# PRIM2 – DNA primase large subunit in Homo sapiens [P49643] (entries 1 to 279 of 558)

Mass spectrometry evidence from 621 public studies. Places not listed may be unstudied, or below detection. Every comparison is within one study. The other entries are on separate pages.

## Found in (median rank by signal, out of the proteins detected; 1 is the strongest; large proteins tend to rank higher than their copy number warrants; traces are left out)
- QBI-293 cells  rank 1100 of 7000 (1 study)
- Hs 578T cells  rank 960 of 5500 (1 study)
- HEK293A cells  rank 960 of 4400 (1 study)
- embryoid bodies  rank 1300 of 7200 (1 study)
- NCI-H660 cells  rank 1600 of 9500 (1 study)
- RC-K8 cells  rank 1400 of 7800 (1 study)
- LM2 cells  rank 1400 of 7400 (1 study)
- Flp-In 293 cells  rank 1500 of 7700 (1 study)
- hESC-derived organoids  rank 1400 of 7200 (1 study)
- HEK293T cells (Homo sapiens with Severe acute respiratory syndrome coronavirus 2)  rank 1300 of 5200 (1 study)
- Panc 10.05 cells  rank 1300 of 5500 (1 study)
- giant cell tumor of bone cells  rank 1500 of 7000 (1 study)
- stem cell-derived cerebral organoids  rank 1300 of 5600 (1 study)
- LM3 cells  rank 1300 of 5300 (1 study)
- U1 cells (Homo sapiens with Human immunodeficiency virus 1)  rank 1500 of 6400 (1 study)
- A2780 cells  rank 1700 of 7300 (3 studies, 1600 to 2800)
- 1321N1 cells  rank 2000 of 11000 (1 study)
- lymphoma cell lines  rank 1900 of 9100 (1 study)
- 293T cells (Homo sapiens with Severe acute respiratory syndrome coronavirus 2)  rank 1700 of 7600 (1 study)
- HaCaT cells  rank 1700 of 7100 (4 studies, 850 to 2300)
- 293T cells  rank 1800 of 7600 (1 study)
- HL-60 cells  rank 1500 of 5500 (4 studies, 1300 to 2100)
- NALM-6 cells  rank 1800 of 8100 (1 study)
- induced pluripotent stem cells  rank 1800 of 7500 (16 studies, middle half 1400 to 2100)
- HaCaT cells (Homo sapiens with Human alphaherpesvirus 1)  rank 1600 of 5800 (1 study)
- HEK293 Flp-In cells  rank 1900 of 8400 (1 study)
- Flp-In T-REx 293 cells  rank 1900 of 8300 (1 study)
- colon cancer cells  rank 1600 of 6100 (1 study)
- trophectoderm-like cells  rank 2000 of 8600 (1 study)
- HFFF-TERT fibroblasts (Homo sapiens with human cytomegalovirus)  rank 1600 of 5800 (1 study)
- OCI-Ly1 cells  rank 2000 of 7900 (1 study)
- SNU-C5 cells (Homo sapiens with Escherichia coli)  rank 2100 of 9100 (1 study)
- KYSE-270 cells  rank 2000 of 8300 (1 study)
- embryonic stem cells  rank 1900 of 7200 (5 studies, 1300 to 3100)
- RPE-1 cells  rank 1500 of 4600 (1 study)
- cervical squamous cell carcinoma cells  rank 1800 of 6300 (1 study)
- UM-UC-3 cells  rank 1500 of 4100 (2 studies, 1300 to 1600)
- osteosarcoma cells  rank 1900 of 7100 (1 study)
- EBC-1 cells  rank 1900 of 7100 (1 study)
- cultured cancer cells  rank 2100 of 8300 (1 study)
- T-REx-293 cells  rank 1900 of 7100 (2 studies, 1800 to 2000)
- MelJuSo cells  rank 1900 of 6700 (1 study)
- neural stem cells  rank 2100 of 8400 (2 studies, 1600 to 2700)
- OCI-AML2 cells  rank 1700 of 5200 (2 studies, 1500 to 1900)
- T24 cells  rank 2100 of 7700 (2 studies, 1900 to 2300)
- SNU-C5 cells  rank 2100 of 8000 (1 study)
- MOLT-4 cells  rank 1800 of 5600 (2 studies, 1700 to 1800)
- neural progenitor cells  rank 2000 of 7300 (3 studies, 1300 to 3400)
- naive pluripotent stem cells  rank 1600 of 4300 (1 study)
- A431 cells  rank 2100 of 7900 (3 studies, 1400 to 2700)
- TEX cells  rank 2000 of 6800 (1 study)
- LX-2 cells  rank 2100 of 7300 (2 studies, 2000 to 2200)
- NT2-D1 cells  rank 1700 of 4800 (1 study)
- U2OS cells  rank 1800 of 5400 (17 studies, middle half 1500 to 2300)
- HAP1 cells  rank 2100 of 7100 (11 studies, middle half 1800 to 2600)
- Ewing sarcoma xenograft tumors (Homo sapiens with Mus musculus)  rank 1800 of 5600 (1 study)
- SEM cells  rank 2200 of 8100 (1 study)
- MDA-MB-415 cells  rank 1600 of 4000 (1 study)
- U-87 MG cells  rank 2200 of 7900 (2 studies, 1500 to 2900)
- iPSC-derived midbrain progenitor cells  rank 2000 of 6700 (1 study)
- C-28/I2 cells  rank 1600 of 3800 (1 study)
- MO3.13 cells  rank 1400 of 3200 (1 study)
- CD8+ CAR-T cells  rank 2000 of 6400 (1 study)
- SaOS-2 cells  rank 1900 of 5400 (2 studies, 1600 to 2200)
- A549 cells (Homo sapiens with Human adenovirus C serotype 5)  rank 1900 of 5600 (1 study)
- HEK293T cells  rank 1900 of 5500 (42 studies, middle half 1600 to 2200)
- KM12 cells  rank 1900 of 5500 (2 studies, 1800 to 2000)
- skin organoid epidermis  rank 2200 of 7100 (1 study)
- PL-21 cells  rank 2000 of 5700 (1 study)
- U937 cells  rank 1900 of 5400 (6 studies, 1300 to 2100)
- A1847 cells  rank 1700 of 4400 (1 study)
- K029A cells  rank 2100 of 6600 (1 study)
- A375R cells  rank 2000 of 5600 (1 study)
- EOL-1 cells  rank 2000 of 5900 (1 study)
- Ramos cells  rank 2000 of 5500 (4 studies, 1400 to 2400)
- iPSC-derived cardiomyocyte differentiation culture  rank 1800 of 4400 (1 study)
- HEK293 cells  rank 2100 of 6000 (46 studies, middle half 1600 to 2600)
- HMC3 cells  rank 2400 of 8100 (2 studies, 1300 to 3500)
- RS4;11 cells  rank 2100 of 5800 (1 study)
- T-ALL cells  rank 2300 of 7500 (1 study)
- Jurkat cells  rank 2200 of 6500 (13 studies, middle half 2000 to 2500)
- SD-1 cells  rank 2100 of 5700 (1 study)
- OECM-1 cells  rank 2200 of 6700 (1 study)
- blood neutrophils  rank 1900 of 4500 (2 studies, 740 to 3000)
- KG-1 cells  rank 2200 of 6000 (1 study)
- BT-549 cells  rank 2300 of 7000 (3 studies, 2000 to 3700)
- iPS cells  rank 1700 of 3800 (4 studies, 1400 to 1900)
- mammary epithelial and breast cancer cell lines  rank 1800 of 4300 (1 study)
- Huh7 cells (Homo sapiens with Severe acute respiratory syndrome coronavirus 2)  rank 2400 of 7600 (1 study)
- LS180 cells  rank 2900 of 11000 (1 study)
- EGI-1 cells  rank 2100 of 5800 (1 study)
- SW480 cells  rank 2300 of 6900 (7 studies, 1400 to 3600)
- IMR-90 cells  rank 2400 of 7500 (1 study)
- GAMG cells  rank 2400 of 7000 (2 studies, 2100 to 2600)
- COR-L24 cells  rank 2600 of 8500 (1 study)
- CHME3 cells  rank 1800 of 3800 (1 study)
- TIG-3 cells  rank 2300 of 6700 (1 study)
- Mast97 cells  rank 2700 of 8700 (1 study)
- MOLM-13 cells  rank 2200 of 5800 (3 studies, 1500 to 2500)
- cancer cell lines  rank 2400 of 6900 (2 studies, 2300 to 2500)
- A375 cells  rank 2300 of 6100 (11 studies, middle half 2100 to 3000)
- PNT1A cells  rank 2100 of 5300 (1 study)
- RKO cells  rank 2200 of 5900 (7 studies, 1600 to 4100)
- LS1034 cells  rank 2600 of 7900 (1 study)
- H4 neuroglioma cells  rank 1700 of 3500 (1 study)
- H9 embryonic stem cells  rank 2000 of 4600 (1 study)
- ML-2 cells  rank 2200 of 5800 (1 study)
- UT-7 cells  rank 2300 of 5900 (1 study)
- SK-N-BE(2) cells  rank 2400 of 6600 (2 studies, 1900 to 2900)
- MCF-7 cells  rank 2400 of 6600 (17 studies, middle half 2000 to 2800)
- MM6 cells  rank 2300 of 5900 (1 study)
- MAST109 cells  rank 2800 of 8700 (1 study)
- HCT116 cells  rank 2300 of 6000 (25 studies, middle half 2100 to 2700)
- SW620 cells  rank 2400 of 6500 (5 studies, 1700 to 4000)
- THP-1 cells  rank 2300 of 6000 (11 studies, middle half 1900 to 2800)
- DLD-1 cells  rank 2700 of 7800 (4 studies, 1500 to 4300)
- PLB-985 cells  rank 2300 of 5900 (1 study)
- JeKo-1 cells  rank 2300 of 5500 (1 study)
- glioblastoma cells  rank 2600 of 7200 (3 studies, 2100 to 7100)
- HUVEC-CS cells  rank 2300 of 5900 (1 study)
- HEL92.1.7 cells  rank 2300 of 5800 (1 study)
- prostate cancer cells  rank 3000 of 9600 (1 study)
- H1299 cells  rank 2600 of 7300 (3 studies, 2500 to 4400)
- KG-1a cells  rank 2400 of 6000 (1 study)
- K562 cells  rank 2500 of 6500 (18 studies, middle half 1800 to 2900)
- MDA-MB-468 cells  rank 2500 of 6700 (3 studies, 2500 to 2700)
- CD4+ T cells  rank 2700 of 7700 (2 studies, 1800 to 3700)
- MCF7 and T47D cells  rank 2700 of 7400 (1 study)
- Mono-Mac-6 cells  rank 2400 of 6000 (1 study)
- OCI-AML5 cells  rank 2400 of 5900 (1 study)
- AC16 cells  rank 2500 of 6500 (2 studies, 2200 to 2800)
- foreskin fibroblasts  rank 2700 of 7200 (1 study)
- A673 cells  rank 2400 of 5900 (2 studies, 2200 to 2600)
- ChiPS4 cells  rank 2000 of 3900 (1 study)
- MKL-1 cells (Homo sapiens with Merkel cell polyomavirus)  rank 2000 of 3900 (1 study)
- prostate tumor orthograft (Homo sapiens with Mus musculus)  rank 1700 of 3000 (1 study)
- NB4 cells  rank 2500 of 6000 (1 study)
- U251 cells  rank 2600 of 6600 (2 studies, 1800 to 3400)
- SNU-423 cells  rank 2600 of 6600 (1 study)
- neutrophils  rank 2000 of 4000 (2 studies, 2000 to 2100)
- THP-1 cells (Homo sapiens with Semliki Forest virus)  rank 2200 of 4900 (1 study)
- teratoma  rank 1900 of 3400 (1 study)
- SIG-M5 cells  rank 2500 of 5800 (1 study)
- A549 cells  rank 2700 of 6900 (19 studies, middle half 2400 to 3500)
- ventricular zone  rank 1600 of 2600 (1 study)
- MM.1S cells  rank 2600 of 6400 (6 studies, 2100 to 3700)
- SW1463 cells  rank 3000 of 8600 (1 study)
- esophagus  rank 2600 of 6000 (1 study)
- RD cells  rank 2900 of 7700 (2 studies, 2700 to 3100)
- MV4-11 cells  rank 2700 of 6700 (5 studies, 2100 to 3900)
- SF188 cells  rank 1700 of 2800 (1 study)
- cerebral organoids  rank 2600 of 6100 (2 studies, 1900 to 3200)
- NCH82 cells  rank 1700 of 2600 (1 study)
- HT-1080 cells  rank 2700 of 6600 (4 studies, 2600 to 3400)
- MIA PaCa-2 cells  rank 2600 of 6100 (7 studies, 2000 to 3500)
- A549 cells (Homo sapiens with Influenza B virus)  rank 2400 of 5300 (1 study)
- melanoma cells  rank 2900 of 7400 (1 study)
- H441 cells  rank 2900 of 7700 (2 studies, 2900 to 3000)
- SK-MEL-28 cells  rank 3500 of 11000 (1 study)
- SKM-1 cells  rank 2600 of 6000 (1 study)
- CCRF-CEM cells  rank 2000 of 3600 (1 study)
- AML cells  rank 2500 of 5700 (3 studies, 1600 to 3300)
- colorectal cancer organoids  rank 2700 of 6300 (2 studies, 2400 to 3000)
- BT-474 cells  rank 2600 of 5800 (4 studies, 2200 to 3000)
- SK-MEL-147 cells  rank 3000 of 8000 (1 study)
- SET-2 cells  rank 2600 of 5900 (1 study)
- Panc-1 cells  rank 2800 of 6600 (5 studies, 2300 to 3800)
- HPB-ALL cells  rank 1900 of 3200 (1 study)
- MRC-5 cells  rank 2000 of 3500 (1 study)
- P12-ICHIKAWA cells  rank 2000 of 3300 (1 study)
- pancreatic stellate cells  rank 2200 of 4200 (1 study)
- A549-ACE2 cells  rank 2600 of 5700 (3 studies, 1500 to 3700)
- MDA-MB-231-LM2 cells  rank 2600 of 5600 (1 study)
- OE33 cells  rank 2500 of 5500 (1 study)
- D283 Med cells  rank 3400 of 9600 (1 study)
- A549 cells (Homo sapiens with Influenza A virus)  rank 3200 of 8600 (3 studies, 2800 to 5000)
- SKOV3-IP1 cells  rank 2700 of 6300 (1 study)
- HD-MB03 cells  rank 2300 of 4300 (2 studies, 2200 to 2400)
- RH36 cells  rank 2300 of 4300 (1 study)
- MNT-1 cells  rank 2600 of 5800 (2 studies, 2300 to 3000)
- pancreatic cancer cells  rank 2900 of 7000 (2 studies, 2000 to 3800)
- OV81.2 cells  rank 3000 of 7200 (1 study)
- OCI cells  rank 1800 of 2600 (1 study)
- T cells  rank 2400 of 4900 (2 studies, 1900 to 3000)
- iPSC-derived neurons  rank 2900 of 6900 (3 studies, 2000 to 3600)
- HLE-B3 cells  rank 2400 of 4600 (1 study)
- iPSC-derived cardiac cells  rank 2900 of 6800 (1 study)
- Huh7 cells  rank 3000 of 7400 (9 studies, middle half 2400 to 3400)
- OCI-AML3 cells  rank 2500 of 5200 (2 studies, 2500 to 2600)
- Ishikawa cells  rank 2900 of 6800 (1 study)
- MEG-01 cells  rank 3000 of 7400 (1 study)
- BJ-5ta cells  rank 2800 of 6400 (1 study)
- HEL cells  rank 2600 of 5500 (1 study)
- SUM159PT cells  rank 2700 of 6000 (4 studies, 2200 to 3300)
- SUP-T1 cells  rank 2000 of 3100 (1 study)
- glioma stem cells  rank 3000 of 7000 (3 studies, 1600 to 3200)
- SK-N-BE(2) cells (Homo sapiens with Human alphaherpesvirus 3)  rank 2700 of 5600 (1 study)
- bone marrow mesenchymal stem cells  rank 3000 of 7100 (1 study)
- 2102Ep cells  rank 2000 of 3200 (1 study)
- renal proximal tubular epithelial cells (Homo sapiens with BK polyomavirus)  rank 3100 of 7500 (1 study)
- hematopoietic stem cells  rank 2100 of 3500 (1 study)
- SK-MEL-2 cells  rank 2900 of 6600 (1 study)
- 1BR3-hTERT cells  rank 3100 of 7400 (1 study)
- KCNR cells  rank 3400 of 8700 (1 study)
- ovarian clear cell carcinoma cells  rank 2800 of 6100 (1 study)
- bladder cancer cell lines  rank 2500 of 4900 (1 study)
- EA.hy926 cells  rank 3200 of 7900 (2 studies, 2700 to 3800)
- OMM2.5 cells  rank 2100 of 3400 (1 study)
- HFFF-TERT fibroblasts (Homo sapiens with Human betaherpesvirus 5)  rank 2900 of 6200 (1 study)
- MOLT-16 cells  rank 2100 of 3400 (1 study)
- HT-29 cells  rank 3300 of 8300 (4 studies, 2500 to 4000)
- IMR-32 cells  rank 2100 of 3200 (1 study)
- WPMY-1 cells  rank 2000 of 3100 (1 study)
- T47D cells  rank 2800 of 5600 (5 studies, 1800 to 3900)
- neuroblastoma cells  rank 2300 of 3800 (1 study)
- Kasumi-1 cells  rank 2700 of 5200 (2 studies)
- PEER cells  rank 2200 of 3400 (1 study)
- LNCaP AI cells  rank 3100 of 6700 (1 study)
- HCT-15 cells  rank 2700 of 5400 (1 study)
- SH-SY5Y cells  rank 3200 of 7500 (11 studies, middle half 2400 to 3500)
- JHOC-5 cells  rank 3100 of 6900 (2 studies, 3000 to 3200)
- WaGa cells (Homo sapiens with Merkel cell polyomavirus)  rank 2400 of 4200 (1 study)
- ALL-SIL cells  rank 2100 of 3300 (1 study)
- mobilized peripheral blood CD34+ cells  rank 3400 of 8300 (1 study)
- iPSC-derived podocytes  rank 2200 of 3400 (1 study)
- Ewing sarcoma cells  rank 3200 of 7300 (1 study)
- CD34+ hematopoietic stem/progenitor cells  rank 3100 of 7000 (1 study)
- A549-ACE2 cells (Homo sapiens with Severe acute respiratory syndrome coronavirus 2)  rank 2800 of 5700 (3 studies, 1500 to 3400)
- A431/CCKBR cells  rank 2200 of 3500 (1 study)
- activated CD4+ T cells  rank 2200 of 3400 (1 study)
- KARPAS-45 cells  rank 2200 of 3400 (1 study)
- Huh7 cells (Homo sapiens with MERS coronavirus)  rank 3100 of 6900 (1 study)
- OVCAR-8 cells  rank 3000 of 6300 (2 studies, 2800 to 3300)
- PC-3 cells  rank 3100 of 6900 (7 studies, 2000 to 4800)
- BLM cells  rank 3300 of 7700 (1 study)
- NCI-H1975 cells  rank 3400 of 7900 (1 study)
- BE(2)-C cells  rank 3300 of 7400 (1 study)
- LOUCY cells  rank 2300 of 3600 (1 study)
- HCC1937 cells  rank 2400 of 4100 (1 study)
- OPM-2 cells  rank 3500 of 8100 (1 study)
- CD3+ T cells  rank 2100 of 3100 (1 study)
- SW1990 cells  rank 3200 of 7000 (1 study)
- ES-2 cells  rank 2700 of 4800 (1 study)
- colon organoids  rank 3300 of 7500 (1 study)
- SNU-387 cells  rank 3100 of 6300 (2 studies, 2800 to 3400)
- NCI-H2030 cells  rank 3500 of 7900 (1 study)
- tumor pericytes  rank 2900 of 5600 (1 study)
- MDA-MB-231 cells  rank 3100 of 6300 (14 studies, middle half 2500 to 3500)
- NCI-H1568 cells  rank 3300 of 7200 (1 study)
- IGROV1 cells  rank 2800 of 5200 (1 study)
- germinal vesicle oocytes  rank 3100 of 6000 (1 study)
- Burkitt lymphoma tumor  rank 2700 of 4900 (1 study)
- low-density neutrophils  rank 2200 of 3200 (1 study)
- PeTa cells  rank 2400 of 3700 (1 study)
- fibroblasts (Homo sapiens with Murine respirovirus)  rank 3400 of 7300 (1 study)
- GP2d cells  rank 3100 of 6200 (1 study)
- Merkel cell carcinoma xenograft tumor (Homo sapiens with Mus musculus)  rank 4100 of 11000 (1 study)
- renal proximal tubular epithelial cells  rank 3500 of 7500 (1 study)
- Huh7 cells (Homo sapiens with SARS coronavirus)  rank 3300 of 6500 (1 study)
- fibroblasts  rank 3500 of 7500 (2 studies, 3300 to 3700)
- placenta barrier model  rank 3400 of 7200 (1 study)
- SiHa cells (Homo sapiens with Human papillomavirus type 16)  rank 2500 of 3900 (1 study)
- Caco-2 cells  rank 3400 of 7100 (2 studies, 3300 to 3600)
- iPSC-derived macrophages  rank 3900 of 9100 (1 study)
- Huh7 xenograft tumor (Homo sapiens with Mus musculus)  rank 2700 of 4400 (1 study)
- HFF-1 cells  rank 3300 of 6500 (2 studies, 1400 to 5200)
- DAOY cells  rank 3200 of 5900 (2 studies, 2000 to 4300)
- HepG2 cells  rank 3700 of 7800 (11 studies, middle half 3200 to 4100)
- OVCAR-3 cells  rank 3900 of 8700 (2 studies, 2700 to 5000)
- NCI-H292 cells  rank 3200 of 6000 (1 study)
- keratinocytes  rank 2700 of 4200 (1 study)
- LP-1 cells  rank 3800 of 8100 (1 study)
- ME-1 cells  rank 3200 of 5800 (1 study)
- dermal microvascular endothelial cells  rank 3400 of 6700 (2 studies, 3000 to 3900)
- leukemic stem/progenitor cells  rank 3700 of 7800 (1 study)
- double-positive cells  rank 3200 of 5800 (1 study)
- Caco-2 cells (Homo sapiens with Severe acute respiratory syndrome coronavirus 2)  rank 3600 of 7400 (1 study)
- bone marrow stromal stem cells  rank 2600 of 3700 (1 study)
- H460 cells  rank 3400 of 6500 (1 study)